# LDBPK_013360 (zf-C6H2 domain-containing protein) in Leishmania donovani

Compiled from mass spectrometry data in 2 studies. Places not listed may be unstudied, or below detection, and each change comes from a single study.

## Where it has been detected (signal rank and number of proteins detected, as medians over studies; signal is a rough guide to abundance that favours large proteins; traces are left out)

- cultured cells | rank 1600 of 5800 (2 studies, 1200 to 2100)

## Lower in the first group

- 24 h putrescine starvation vs putrescine-supplemented 0 h — Leishmania donovani ornithine decarboxylase deletion (del-odc) promastigotes — 1.5x (n=3)
- 48 h putrescine starvation vs putrescine-supplemented 0 h — Leishmania donovani ornithine decarboxylase deletion (del-odc) promastigotes — 1.6x (n=3)